## CDC42BPG (non-specific serine/threonine protein kinase), Sus scrofa [F1RQR3]

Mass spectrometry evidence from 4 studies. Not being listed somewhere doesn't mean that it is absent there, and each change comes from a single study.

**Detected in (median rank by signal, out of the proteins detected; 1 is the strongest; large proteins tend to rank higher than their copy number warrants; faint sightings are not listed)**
lung — #2100 of 4600 (1 study)
anterior pituitary cells — #3700 of 6400 (1 study)
pancreatic ductal organoids — #4600 of 8300 (1 study)
lung — #4300 of 6100 (1 study)